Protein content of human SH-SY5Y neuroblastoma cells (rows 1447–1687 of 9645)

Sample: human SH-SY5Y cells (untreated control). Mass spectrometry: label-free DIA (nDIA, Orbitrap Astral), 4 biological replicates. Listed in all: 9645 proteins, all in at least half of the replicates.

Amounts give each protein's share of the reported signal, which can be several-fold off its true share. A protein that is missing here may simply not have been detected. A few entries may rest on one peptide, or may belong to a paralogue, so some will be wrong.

NUP133 (Nuclear pore complex protein Nup133): 0.011%; SLC25A24 (Mitochondrial adenyl nucleotide antiporter SLC25A24): 0.011%; SLC25A10 (Mitochondrial dicarboxylate carrier): 0.011%; CPSF7 (Cleavage and polyadenylation specificity factor subunit 7): 0.011%; KRTCAP2 (Dolichyl-diphosphooligosaccharide--protein glycosyltransferase subunit KCP2): 0.011%; NLN (Neurolysin, mitochondrial): 0.011%; C1orf122 (Uncharacterized protein C1orf122): 0.011%; AKR7A2 (Aflatoxin B1 aldehyde reductase member 2): 0.011%; TP53BP1 (TP53-binding protein 1): 0.011%; NDUFB4 (NADH dehydrogenase [ubiquinone] 1 beta subcomplex subunit 4): 0.011%; RAB35 (Ras-related protein Rab-35): 0.011%; CLASP1 (CLIP-associating protein 1): 0.011%; UBR4 (E3 ubiquitin-protein ligase UBR4): 0.011%; GATAD2B (Transcriptional repressor p66-beta): 0.011%; USP39 (Ubiquitin carboxyl-terminal hydrolase 39): 0.011%; AGK (Acylglycerol kinase, mitochondrial): 0.011%; TMEM109 (Voltage-gated monoatomic cation channel TMEM109): 0.011%; NTPCR (Cancer-related nucleoside-triphosphatase): 0.011%.
CZIB (CXXC motif containing zinc binding protein): 0.011%; FXN (Frataxin, mitochondrial): 0.011%; SLC25A11 (Mitochondrial 2-oxoglutarate/malate carrier protein): 0.011%; CENPF (Centromere protein F): 0.011%; GSPT2 (Eukaryotic peptide chain release factor GTP-binding subunit ERF3B): 0.011%; AP2S1 (AP-2 complex subunit sigma): 0.011%; ATP6V1E1 (V-type proton ATPase subunit E 1): 0.011%; CMC1 (COX assembly mitochondrial protein homolog): 0.011%; HNRNPLL (Heterogeneous nuclear ribonucleoprotein L-like): 0.011%; CASP3 (Caspase-3): 0.011%; THY1 (Thy-1 membrane glycoprotein): 0.011%; EMG1 (Ribosomal RNA small subunit methyltransferase NEP1): 0.011%; AP1G1 (AP-1 complex subunit gamma-1): 0.011%; PAXBP1 (PAX3- and PAX7-binding protein 1): 0.011%; CBS (Cystathionine beta-synthase): 0.011%; EIF1AX (Eukaryotic translation initiation factor 1A, X-chromosomal): 0.011%; CSK (Tyrosine-protein kinase CSK): 0.011%; LTV1 (Protein LTV1 homolog): 0.011%.
CD47 (Leukocyte surface antigen CD47): 0.011%; SEC13 (Protein SEC13 homolog): 0.011%; EIF2AK2 (Interferon-induced, double-stranded RNA-activated protein kinase): 0.011%; PLS3 (Plastin-3): 0.011%; NUCB1 (Nucleobindin-1): 0.011%; RRP9 (U3 small nucleolar RNA-interacting protein 2): 0.011%; TOMM34 (Mitochondrial import receptor subunit TOM34): 0.011%; FKBP9 (Peptidyl-prolyl cis-trans isomerase FKBP9): 0.011%; POLR2E (DNA-directed RNA polymerases I, II, and III subunit RPABC1): 0.011%; RPLP1 (Large ribosomal subunit protein P1): 0.011%; SLC4A7 (Sodium bicarbonate cotransporter 3): 0.011%; NUP205 (Nuclear pore complex protein Nup205): 0.011%; RPF2 (Ribosome production factor 2 homolog): 0.011%; BID (BH3-interacting domain death agonist): 0.011%; DHX30 (ATP-dependent RNA helicase DHX30): 0.011%; MANF (Mesencephalic astrocyte-derived neurotrophic factor): 0.011%; CERS2 (Ceramide synthase 2): 0.011%; GORASP2 (Golgi reassembly-stacking protein 2): 0.011%.
ABCD3 (ATP-binding cassette sub-family D member 3): 0.011%; GNB1 (Guanine nucleotide-binding protein G(I)/G(S)/G(T) subunit beta-1): 0.011%; TFG (Protein TFG): 0.011%; CPSF1 (Cleavage and polyadenylation specificity factor subunit 1): 0.011%; PREP (Prolyl endopeptidase): 0.011%; ARMT1 (Damage-control phosphatase ARMT1): 0.011%; CDK6 (Cyclin-dependent kinase 6): 0.011%; NOMO2 (BOS complex subunit NOMO2): 0.011%; SLC25A1 (Tricarboxylate transport protein, mitochondrial): 0.011%; TM9SF3 (Transmembrane 9 superfamily member 3): 0.011%; CSRP1 (Cysteine and glycine-rich protein 1): 0.011%; SACM1L (Phosphatidylinositol-3-phosphatase SAC1): 0.011%; TIAL1 (Nucleolysin TIAR): 0.011%; MRPL45 (Large ribosomal subunit protein mL45): 0.011%; POLDIP3 (Polymerase delta-interacting protein 3): 0.011%; MRPL49 (Large ribosomal subunit protein mL49): 0.011%; GNPDA1 (Glucosamine-6-phosphate deaminase 1): 0.011%; TWF1 (Twinfilin-1): 0.011%.
ACADVL (Very long-chain specific acyl-CoA dehydrogenase, mitochondrial): 0.011%; ATP6V1B1 (V-type proton ATPase subunit B, kidney isoform): 0.011%; FKBP2 (Peptidyl-prolyl cis-trans isomerase FKBP2): 0.011%; CCAR1 (Cell division cycle and apoptosis regulator protein 1): 0.011%; TOMM20 (Mitochondrial import receptor subunit TOM20 homolog): 0.011%; SEC23IP (SEC23-interacting protein): 0.011%; RRP15 (RRP15-like protein): 0.011%; RAB18 (Ras-related protein Rab-18): 0.011%; AIP (AH receptor-interacting protein): 0.01%; DNPEP (Aspartyl aminopeptidase): 0.01%; PPP3CB (Serine/threonine-protein phosphatase 2B catalytic subunit beta isoform): 0.01%; THOC2 (THO complex subunit 2): 0.01%; NUP155 (Nuclear pore complex protein Nup155): 0.01%; POLA1 (DNA polymerase alpha catalytic subunit): 0.01%; TMEM126A (Transmembrane protein 126A): 0.01%; RBM10 (RNA-binding protein 10): 0.01%; AP3D1 (AP-3 complex subunit delta-1): 0.01%; IDH3A (Isocitrate dehydrogenase [NAD] subunit alpha, mitochondrial): 0.01%.
UBE2Q2 (Ubiquitin-conjugating enzyme E2 Q2): 0.01%; NDUFS3 (NADH dehydrogenase [ubiquinone] iron-sulfur protein 3, mitochondrial): 0.01%; ACOT1 (Acyl-coenzyme A thioesterase 1): 0.01%; RBM4 (RNA-binding protein 4): 0.01%; EHD1 (EH domain-containing protein 1): 0.01%; KYAT3 (Kynurenine--oxoglutarate transaminase 3): 0.01%; RER1 (Protein RER1): 0.01%; COX17 (Cytochrome c oxidase copper chaperone): 0.01%; NSDHL (Sterol-4-alpha-carboxylate 3-dehydrogenase, decarboxylating): 0.01%; AQR (RNA helicase aquarius): 0.01%; PDCD6 (Programmed cell death protein 6): 0.01%; TBCD (Tubulin-specific chaperone D): 0.01%; UROD (Uroporphyrinogen decarboxylase): 0.01%; DCK (Deoxycytidine kinase): 0.01%; CPOX (Oxygen-dependent coproporphyrinogen-III oxidase, mitochondrial): 0.01%; PDCD11 (Protein RRP5 homolog): 0.01%; P4HA1 (Prolyl 4-hydroxylase subunit alpha-1): 0.01%; NDUFB11 (NADH dehydrogenase [ubiquinone] 1 beta subcomplex subunit 11, mitochondrial): 0.01%.
LOC102724159 (Utp12 domain-containing protein): 0.01%; NIBAN2 (Protein Niban 2): 0.01%; IK (Protein Red): 0.01%; DNASE2 (Deoxyribonuclease-2-alpha): 0.01%; RAE1 (mRNA export factor RAE1): 0.01%; SIX5 (Homeobox protein SIX5): 0.01%; QNG1 (Queuosine 5'-phosphate N-glycosylase/hydrolase): 0.01%; CCDC18 (Coiled-coil domain-containing protein 18): 0.01%; NT5DC2 (5'-nucleotidase domain-containing protein 2): 0.01%; ERLIN1 (Erlin-1): 0.01%; GNA11 (Guanine nucleotide-binding protein subunit alpha-11): 0.01%; MIX23 (Protein MIX23): 0.01%; EIF2B3 (Translation initiation factor eIF2B subunit gamma): 0.01%; TBRG4 (FAST kinase domain-containing protein 4): 0.01%; CHERP (Calcium homeostasis endoplasmic reticulum protein): 0.01%; NRDC (Nardilysin): 0.01%; PRKACB (cAMP-dependent protein kinase catalytic subunit beta): 0.01%; NDUFAF3 (NADH dehydrogenase [ubiquinone] 1 alpha subcomplex assembly factor 3): 0.01%.
ARL8A (ADP-ribosylation factor-like protein 8A): 0.01%; FANCI (Fanconi anemia group I protein): 0.01%; HGS (Hepatocyte growth factor-regulated tyrosine kinase substrate): 0.01%; DCPS (m7GpppX diphosphatase): 0.01%; DCTN3 (Dynactin subunit 3): 0.01%; AP2M1 (AP-2 complex subunit mu): 0.01%; HUWE1 (E3 ubiquitin-protein ligase HUWE1): 0.01%; SEPHS1 (Selenide, water dikinase 1): 0.01%; MRPL9 (Large ribosomal subunit protein bL9m): 0.01%; NRAS (GTPase NRas): 0.01%; PRPF3 (U4/U6 small nuclear ribonucleoprotein Prp3): 0.01%; CLNS1A (Methylosome subunit pICln): 0.01%; PRCP (Lysosomal Pro-X carboxypeptidase): 0.01%; NAGK (N-acetyl-D-glucosamine kinase): 0.01%; CHORDC1 (Cysteine and histidine-rich domain-containing protein 1): 0.01%; PRKCB (Protein kinase C beta type): 0.01%; ECI1 (Enoyl-CoA delta isomerase 1, mitochondrial): 0.01%; ARF6 (ADP-ribosylation factor 6): 0.01%.
PMVK (Phosphomevalonate kinase): 0.01%; NUP98 (Nuclear pore complex protein Nup98-Nup96): 0.01%; EDC4 (Enhancer of mRNA-decapping protein 4): 0.01%; NCAPH (Condensin complex subunit 2): 0.01%; GMFB (Glia maturation factor beta): 0.01%; FUNDC2 (FUN14 domain-containing protein 2): 0.01%; CHD3 (Chromodomain-helicase-DNA-binding protein 3): 0.01%; PEA15 (Astrocytic phosphoprotein PEA-15): 0.01%; GSTK1 (Glutathione S-transferase kappa 1): 0.01%; GTF2F2 (General transcription factor IIF subunit 2): 0.01%; IFT27 (Intraflagellar transport protein 27 homolog): 0.0099%; ACTR3B (Actin-related protein 3B): 0.0099%; RDH11 (Retinol dehydrogenase 11): 0.0099%; HSPA14 (Heat shock 70 kDa protein 14): 0.0099%; VGF (Neurosecretory protein VGF): 0.0099%; TXLNA (Alpha-taxilin): 0.0099%; PAAF1 (Proteasomal ATPase-associated factor 1): 0.0099%; OSBPL5 (Oxysterol-binding protein-related protein 5): 0.0099%.
HESX1 (Homeobox expressed in ES cells 1): 0.0099%; SNX2 (Sorting nexin-2): 0.0099%; NDUFS2 (NADH dehydrogenase [ubiquinone] iron-sulfur protein 2, mitochondrial): 0.0099%; ENOPH1 (Enolase-phosphatase E1): 0.0099%; PRRC2A (Protein PRRC2A): 0.0098%; DPM3 (Dolichol-phosphate mannosyltransferase subunit 3): 0.0098%; TYMS (Thymidylate synthase): 0.0098%; UQCRFS1P1 (Putative cytochrome b-c1 complex subunit Rieske-like protein 1): 0.0098%; DDRGK1 (DDRGK domain-containing protein 1): 0.0098%; MRPL48 (Large ribosomal subunit protein mL48): 0.0098%; DHFR (Dihydrofolate reductase): 0.0098%; RBM12 (RNA-binding protein 12): 0.0098%; NUP88 (Nuclear pore complex protein Nup88): 0.0098%; WDR18 (WD repeat-containing protein 18): 0.0098%; TIPRL (TIP41-like protein): 0.0098%; DDAH1 (N(G),N(G)-dimethylarginine dimethylaminohydrolase 1): 0.0098%; DUSP23 (Dual specificity protein phosphatase 23): 0.0098%; CORO1A (Coronin-1A): 0.0098%.
SUPT4H1 (Transcription elongation factor SPT4): 0.0098%; TIMM8B (Mitochondrial import inner membrane translocase subunit Tim8 B): 0.0098%; FLAD1 (FAD synthase): 0.0097%; ANXA13 (Annexin A13): 0.0097%; NIP7 (60S ribosome subunit biogenesis protein NIP7 homolog): 0.0097%; EIF1AY (Eukaryotic translation initiation factor 1A, Y-chromosomal): 0.0097%; GPD2 (Glycerol-3-phosphate dehydrogenase, mitochondrial): 0.0097%; DAZAP1 (DAZ-associated protein 1): 0.0097%; RAVER1 (Ribonucleoprotein PTB-binding 1): 0.0097%; GSDME (Gasdermin-E): 0.0097%; SNRPB2 (U2 small nuclear ribonucleoprotein B''): 0.0097%; UGGT1 (UDP-glucose:glycoprotein glucosyltransferase 1): 0.0096%; AASDHPPT (L-aminoadipate-semialdehyde dehydrogenase-phosphopantetheinyl transferase): 0.0096%; OCIAD1 (OCIA domain-containing protein 1): 0.0096%; PCM1 (Pericentriolar material 1 protein): 0.0096%; UTP15 (U3 small nucleolar RNA-associated protein 15 homolog): 0.0096%; NUP210 (Nuclear pore membrane glycoprotein 210): 0.0096%; ZMPSTE24 (CAAX prenyl protease 1 homolog): 0.0096%.
VTA1 (Vacuolar protein sorting-associated protein VTA1 homolog): 0.0096%; UBE2D3 (Ubiquitin-conjugating enzyme E2 D3): 0.0096%; SEC24D (Protein transport protein Sec24D): 0.0096%; TM9SF4 (Transmembrane 9 superfamily member 4): 0.0096%; UFM1 (Ubiquitin-fold modifier 1): 0.0096%; DNAJA2 (DnaJ homolog subfamily A member 2): 0.0096%; MTX2 (Metaxin-2): 0.0096%; FAR1 (Fatty acyl-CoA reductase 1): 0.0095%; PRKAR1A (cAMP-dependent protein kinase type I-alpha regulatory subunit): 0.0095%; RANBP2 (E3 SUMO-protein ligase RanBP2): 0.0095%; POLR2C (DNA-directed RNA polymerase II subunit RPB3): 0.0095%; TLN2 (Talin-2): 0.0095%; COPS5 (COP9 signalosome complex subunit 5): 0.0095%; YLPM1 (YLP motif-containing protein 1): 0.0095%; MRPS2 (Small ribosomal subunit protein uS2m): 0.0095%; LAMTOR1 (Ragulator complex protein LAMTOR1): 0.0095%; MTHFD1L (Monofunctional C1-tetrahydrofolate synthase, mitochondrial): 0.0095%; RBM17 (Splicing factor 45): 0.0095%.
WDR82 (WD repeat-containing protein 82): 0.0095%; CELF1 (CUGBP Elav-like family member 1): 0.0095%; ATAD1 (Outer mitochondrial transmembrane helix translocase): 0.0095%; UBA6 (Ubiquitin-like modifier-activating enzyme 6): 0.0095%; RBM28 (RNA-binding protein 28): 0.0094%; MRPL1 (Large ribosomal subunit protein uL1m): 0.0094%; TCERG1 (Transcription elongation regulator 1): 0.0094%; EXOSC2 (Exosome complex component RRP4): 0.0094%; SNX6 (Sorting nexin-6): 0.0094%; DNAJA3 (DnaJ homolog subfamily A member 3, mitochondrial): 0.0094%; UBXN1 (UBX domain-containing protein 1): 0.0094%; GFUS (GDP-L-fucose synthase): 0.0094%; CGGBP1 (CGG triplet repeat-binding protein 1): 0.0094%; PPP2R5D (Serine/threonine-protein phosphatase 2A 56 kDa regulatory subunit delta isoform): 0.0094%; GRSF1 (G-rich sequence factor 1): 0.0094%; HK2 (Hexokinase-2): 0.0094%; COMMD4 (COMM domain-containing protein 4): 0.0094%; KRT81 (Keratin, type II cuticular Hb1): 0.0094%.
FER1L4 (Fer-1-like protein 4): 0.0093%; GNL1 (Guanine nucleotide-binding protein-like 1): 0.0093%; SYAP1 (Synapse-associated protein 1): 0.0093%; EXOSC3 (Exosome complex component RRP40): 0.0093%; NEK9 (Serine/threonine-protein kinase Nek9): 0.0093%; ALDH3A2 (Aldehyde dehydrogenase family 3 member A2): 0.0093%; CARM1 (Histone-arginine methyltransferase CARM1): 0.0093%.